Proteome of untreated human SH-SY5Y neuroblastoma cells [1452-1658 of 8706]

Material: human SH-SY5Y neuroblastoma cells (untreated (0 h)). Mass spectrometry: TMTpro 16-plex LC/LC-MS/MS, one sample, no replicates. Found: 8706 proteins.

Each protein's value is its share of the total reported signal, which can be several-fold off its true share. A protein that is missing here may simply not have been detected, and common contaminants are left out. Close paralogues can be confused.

1452. CTNNA2 Catenin alpha-2 — 110 ppm
1453. ERH Enhancer of rudimentary homolog — 110 ppm
1454. AQR RNA helicase aquarius — 110 ppm
1455. B4DJI8 cDNA FLJ59702, highly similar to NADPH--cytochrome P450 reductase — 110 ppm
1456. DCPS m7GpppX diphosphatase — 110 ppm
1457. FAM136A Protein FAM136A — 110 ppm
1458. MAD2L1 Mitotic spindle assembly checkpoint protein MAD2A — 110 ppm
1459. RAB15 Ras-related protein Rab-15 — 110 ppm
1460. ALCAM CD166 antigen — 110 ppm
1461. PRMT1 Protein arginine N-methyltransferase 1 — 110 ppm
1462. IMPA1 Inositol monophosphatase 1 — 110 ppm
1463. PSMB3 Proteasome subunit beta type-3 — 110 ppm
1464. ROCK1 Rho-associated protein kinase 1 — 110 ppm
1465. MAP2 Microtubule-associated protein — 110 ppm
1466. TRIP13 Pachytene checkpoint protein 2 homolog — 110 ppm
1467. RBM15B Putative RNA-binding protein 15B — 110 ppm
1468. SCRIB Protein scribble homolog — 110 ppm
1469. ISOC1 Isochorismatase domain-containing protein 1 — 110 ppm
1470. IRGQ_44079609_297aa — 110 ppm
1471. SLC25A1 Tricarboxylate transport protein, mitochondrial — 110 ppm
1472. HGS Hepatocyte growth factor-regulated tyrosine kinase substrate — 110 ppm
1473. JAM3 Junctional adhesion molecule C — 110 ppm
1474. AK1 Adenylate kinase isoenzyme 1 — 110 ppm
1475. AKAP9 A-kinase anchor protein 9 — 110 ppm
1476. IPO4 Importin-4 — 110 ppm
1477. RNF214 RING finger protein 214 — 110 ppm
1478. YTHDF2 YTH domain-containing family protein 2 — 110 ppm
1479. PPP3CB Serine/threonine-protein phosphatase 2B catalytic subunit beta isoform — 110 ppm
1480. TIMM9 Mitochondrial import inner membrane translocase subunit Tim9 — 110 ppm
1481. CRABP1 Cellular retinoic acid-binding protein 1 — 110 ppm
1482. GPX1 Glutathione peroxidase 1 — 110 ppm
1483. CGGBP1 CGG triplet repeat-binding protein 1 — 110 ppm
1484. GAL Galanin peptides — 110 ppm
1485. AATF Protein AATF — 110 ppm
1486. EHMT2 Histone-lysine N-methyltransferase EHMT2 — 110 ppm
1487. EIF6 Eukaryotic translation initiation factor 6 — 110 ppm
1488. RBM4B RNA-binding protein 4B — 110 ppm
1489. ECI1 Enoyl-CoA delta isomerase 1, mitochondrial — 110 ppm
1490. TXNDC12 Thioredoxin domain-containing protein 12 — 110 ppm
1491. LSM3 U6 snRNA-associated Sm-like protein LSm3 — 110 ppm
1492. OAT Ornithine aminotransferase, mitochondrial — 110 ppm
1493. CARHSP1 Calcium-regulated heat-stable protein 1 — 110 ppm
1494. SUPT6H Transcription elongation factor SPT6 — 110 ppm
1495. ELOA Elongin-A — 110 ppm
1496. SEC61A2 Protein transport protein Sec61 subunit alpha isoform 2 — 110 ppm
1497. CALD1 Caldesmon — 110 ppm
1498. PPP1R12A Protein phosphatase 1 regulatory subunit 12A — 110 ppm
1499. RPL21 Large ribosomal subunit protein eL21 — 110 ppm
1500. PTGES3L-AARSD1 PTGES3L-AARSD1 readthrough — 110 ppm
1501. MDC1 Mediator of DNA damage checkpoint protein 1 — 110 ppm
1502. PUM3 Pumilio homolog 3 — 110 ppm
1503. TBC1D5 TBC1 domain family member 5 — 110 ppm
1504. SCO1 Protein SCO1 homolog, mitochondrial — 110 ppm
1505. PHC2 Polyhomeotic-like protein 2 — 110 ppm
1506. PTMS Parathymosin — 110 ppm
1507. CNP 2',3'-cyclic-nucleotide 3'-phosphodiesterase — 110 ppm
1508. APMAP Adipocyte plasma membrane-associated protein — 110 ppm
1509. DNM1 Dynamin-1 — 110 ppm
1510. PHOX2B Paired mesoderm homeobox protein 2B — 110 ppm
1511. A8K7N0 60S ribosomal protein L14 — 110 ppm
1512. RAI14 Ankycorbin — 110 ppm
1513. NDUFA6 NADH dehydrogenase [ubiquinone] 1 alpha subcomplex subunit 6 — 110 ppm
1514. SYMPK Symplekin — 110 ppm
1515. MTAP S-methyl-5'-thioadenosine phosphorylase — 110 ppm
1516. PRPH Peripherin — 110 ppm
1517. MSI2 RNA-binding protein Musashi homolog 2 — 110 ppm
1518. PALS2 Protein PALS2 — 110 ppm
1519. B4E0D5 cDNA FLJ54218, highly similar to Acidic leucine-rich nuclear phosphoprotein 32 family member E — 110 ppm
1520. NOP56 Nucleolar protein 56 — 110 ppm
1521. ALDH5A1 Succinate-semialdehyde dehydrogenase, mitochondrial — 110 ppm
1522. RAMAC RNA guanine-N7 methyltransferase activating subunit — 100 ppm
1523. TOR1AIP1 Torsin-1A-interacting protein 1 — 100 ppm
1524. ZNF512 Zinc finger protein 512 — 100 ppm
1525. LANCL1 Glutathione S-transferase LANCL1 — 100 ppm
1526. NRCAM Neuronal cell adhesion molecule — 100 ppm
1527. CENPF Centromere protein F — 100 ppm
1528. GNG7 Guanine nucleotide-binding protein G(I)/G(S)/G(O) subunit gamma-7 — 100 ppm
1529. LSS Lanosterol synthase — 100 ppm
1530. ORC5 Origin recognition complex subunit 5 — 100 ppm
1531. LIMA1 LIM domain and actin-binding protein 1 — 100 ppm
1532. THOC7 THO complex subunit 7 — 100 ppm
1533. TFG Protein TFG — 100 ppm
1534. TFG_100432517_400aa — 100 ppm
1535. UBE2E2 Ubiquitin-conjugating enzyme E2 E2 — 100 ppm
1536. CPLX2 Complexin-2 — 100 ppm
1537. DUT Deoxyuridine 5'-triphosphate nucleotidohydrolase, mitochondrial — 100 ppm
1538. NCBP2 Nuclear cap-binding protein subunit 2 — 100 ppm
1539. CUL3 Cullin-3 — 100 ppm
1540. DNAJC19 Mitochondrial import inner membrane translocase subunit TIM14 — 100 ppm
1541. RFTN1 Raftlin — 100 ppm
1542. LARP1 La-related protein 1 — 100 ppm
1543. RPL14 Large ribosomal subunit protein eL14 — 100 ppm
1544. ME2 NAD-dependent malic enzyme, mitochondrial — 100 ppm
1545. DYNC1I2 Cytoplasmic dynein 1 intermediate chain 2 — 100 ppm
1546. NDUFC2 NADH dehydrogenase [ubiquinone] 1 subunit C2 — 100 ppm
1547. ZRANB2 Zinc finger Ran-binding domain-containing protein 2 — 100 ppm
1548. RMDN1 Regulator of microtubule dynamics protein 1 — 100 ppm
1549. TIMM44 Mitochondrial import inner membrane translocase subunit TIM44 — 100 ppm
1550. MRPS34 Small ribosomal subunit protein mS34 — 100 ppm
1551. PABPC5 Polyadenylate-binding protein 5 — 100 ppm
1552. TNPO3 Transportin-3 — 100 ppm
1553. RCN1 Reticulocalbin-1 — 100 ppm
1554. CORO1C Coronin-1C — 100 ppm
1555. NCOA5 Nuclear receptor coactivator 5 — 100 ppm
1556. EXOC4 Exocyst complex component 4 — 100 ppm
1557. RBPJ Recombining binding protein suppressor of hairless — 100 ppm
1558. ANK2 Ankyrin-2 — 100 ppm
1559. B4DMH3 Coronin — 100 ppm
1560. NAA50 N-alpha-acetyltransferase 50 — 100 ppm
1561. GATAD2A Transcriptional repressor p66-alpha — 100 ppm
1562. GOLGB1 Golgin subfamily B member 1 — 100 ppm
1563. B7Z2W3 cDNA FLJ54432, highly similar to Alpha-actinin-1 — 100 ppm
1564. RBMXL3 RNA-binding motif protein, X-linked-like-3 — 100 ppm
1565. SKIC3 Superkiller complex protein 3 — 100 ppm
1566. JPT1 Jupiter microtubule associated homolog 1 — 100 ppm
1567. EMD Emerin — 100 ppm
1568. GRIPAP1 GRIP1-associated protein 1 — 100 ppm
1569. DNAJC13 DnaJ homolog subfamily C member 13 — 100 ppm
1570. RIF1 Telomere-associated protein RIF1 — 100 ppm
1571. ABCB1 ATP-dependent translocase ABCB1 — 100 ppm
1572. ACBD3 Golgi resident protein GCP60 — 100 ppm
1573. ATP6V1C1 V-type proton ATPase subunit C 1 — 100 ppm
1574. UGDH UDP-glucose 6-dehydrogenase — 100 ppm
1575. DST Dystonin — 100 ppm
1576. MRPL4 Large ribosomal subunit protein uL4m — 100 ppm
1577. GTF3C1 General transcription factor 3C polypeptide 1 — 100 ppm
1578. PHF21A PHD finger protein 21A — 100 ppm
1579. RAE1 mRNA export factor RAE1 — 100 ppm
1580. GSPT1 Eukaryotic peptide chain release factor GTP-binding subunit ERF3A — 100 ppm
1581. FMC1 Protein FMC1 homolog — 100 ppm
1582. Q9NXW1 BJ-HCC-24 tumor antigen — 100 ppm
1583. ATXN2 Ataxin-2 — 100 ppm
1584. ZFR Zinc finger RNA-binding protein — 100 ppm
1585. SH3PXD2B SH3 and PX domain-containing protein 2B — 100 ppm
1586. DDX41 Probable ATP-dependent RNA helicase DDX41 — 100 ppm
1587. MCM3AP Germinal-center associated nuclear protein — 100 ppm
1588. EXOSC10 Exosome complex component 10 — 100 ppm
1589. LYN Tyrosine-protein kinase Lyn — 100 ppm
1590. DPYS Dihydropyrimidinase — 100 ppm
1591. CROCC Rootletin — 100 ppm
1592. TP53BP1 TP53-binding protein 1 — 100 ppm
1593. CRTAP Cartilage-associated protein — 100 ppm
1594. WNK1 Serine/threonine-protein kinase WNK1 — 100 ppm
1595. MAGED1 Melanoma-associated antigen D1 — 100 ppm
1596. SETD2 Histone-lysine N-methyltransferase SETD2 — 100 ppm
1597. PGM3 Phosphoacetylglucosamine mutase — 100 ppm
1598. EIF4G3 Eukaryotic translation initiation factor 4 gamma 3 — 100 ppm
1599. TRIM33 E3 ubiquitin-protein ligase TRIM33 — 100 ppm
1600. EIF5B Eukaryotic translation initiation factor 5B — 100 ppm
1601. ADD2 Beta-adducin — 99 ppm
1602. DNMT1 DNA (cytosine-5)-methyltransferase 1 — 99 ppm
1603. CNRIP1 CB1 cannabinoid receptor-interacting protein 1 — 99 ppm
1604. COLGALT1 Procollagen galactosyltransferase 1 — 99 ppm
1605. STRAP Serine-threonine kinase receptor-associated protein — 99 ppm
1606. TRRAP Transformation/transcription domain-associated protein — 99 ppm
1607. DDX20 Probable ATP-dependent RNA helicase DDX20 — 99 ppm
1608. ZC3H4 Zinc finger CCCH domain-containing protein 4 — 99 ppm
1609. NOMO2 BOS complex subunit NOMO2 — 99 ppm
1610. NOMO3 BOS complex subunit NOMO3 — 99 ppm
1611. TFIP11 Tuftelin-interacting protein 11 — 99 ppm
1612. Q59EJ5 Glutathione S-transferase — 98 ppm
1613. NOMO1 BOS complex subunit NOMO1 — 98 ppm
1614. MMAB Corrinoid adenosyltransferase MMAB — 98 ppm
1615. VBP1 Prefoldin subunit 3 — 98 ppm
1616. PPP2R5D Serine/threonine-protein phosphatase 2A 56 kDa regulatory subunit delta isoform — 98 ppm
1617. USP9X Ubiquitin carboxyl-terminal hydrolase 9X — 98 ppm
1618. CACNA2D2 Voltage-dependent calcium channel subunit alpha-2/delta-2 — 98 ppm
1619. BOLA2 BolA-like protein 2 — 98 ppm
1620. INTS3 Integrator complex subunit 3 — 98 ppm
1621. GPC2 Glypican-2 — 98 ppm
1622. ZC3H15 Zinc finger CCCH domain-containing protein 15 — 98 ppm
1623. MTPAP Poly(A) RNA polymerase, mitochondrial — 98 ppm
1624. GNA11 Guanine nucleotide-binding protein subunit alpha-11 — 98 ppm
1625. EDARADD 2-phospho-D-glycerate hydro-lyase — 97 ppm
1626. NDUFB3 NADH dehydrogenase [ubiquinone] 1 beta subcomplex subunit 3 — 97 ppm
1627. GNA13 Guanine nucleotide-binding protein subunit alpha-13 — 97 ppm
1628. RO60 RNA-binding protein RO60 — 97 ppm
1629. GMFB Glia maturation factor beta — 97 ppm
1630. CSNK2A1 Casein kinase II subunit alpha — 97 ppm
1631. RBM6 RNA-binding protein 6 — 97 ppm
1632. PDCD5 Programmed cell death protein 5 — 97 ppm
1633. CDC23 Cell division cycle protein 23 homolog — 97 ppm
1634. CMAS N-acylneuraminate cytidylyltransferase — 97 ppm
1635. USP9Y Ubiquitin carboxyl-terminal hydrolase 9Y — 97 ppm
1636. GSN Gelsolin — 96 ppm
1637. NDUFB10 NADH dehydrogenase [ubiquinone] 1 beta subcomplex subunit 10 — 96 ppm
1638. FMNL2 Formin-like protein 2 — 96 ppm
1639. RAP1B Ras-related protein Rap-1b — 96 ppm
1640. LSM14A Protein LSM14 homolog A — 96 ppm
1641. OCIAD1 OCIA domain-containing protein 1 — 96 ppm
1642. UBQLN2 Ubiquilin-2 — 96 ppm
1643. FOXK1 Forkhead box protein K1 — 95 ppm
1644. FIP1L1 Pre-mRNA 3'-end-processing factor FIP1 — 95 ppm
1645. FTH1 Ferritin heavy chain — 95 ppm
1646. KIAA0415 KIAA0415 gene product — 95 ppm
1647. DNAJB6 DnaJ homolog subfamily B member 6 — 95 ppm
1648. BUB3 Mitotic checkpoint protein BUB3 — 95 ppm
1649. SRP54 Signal recognition particle subunit SRP54 — 95 ppm
1650. TOMM20 Mitochondrial import receptor subunit TOM20 homolog — 95 ppm
1651. TDRKH Tudor and KH domain-containing protein — 95 ppm
1652. MRPS31 Small ribosomal subunit protein mS31 — 95 ppm
1653. SMAP1 Stromal membrane-associated protein 1 — 95 ppm
1654. BMS1 Ribosome biogenesis protein BMS1 homolog — 95 ppm
1655. GRPEL1 GrpE protein homolog 1, mitochondrial — 95 ppm
1656. ZC3H14 Zinc finger CCCH domain-containing protein 14 — 95 ppm
1657. NDUFA7 NADH dehydrogenase [ubiquinone] 1 alpha subcomplex subunit 7 — 95 ppm
1658. ECHS1 Enoyl-CoA hydratase, mitochondrial — 94 ppm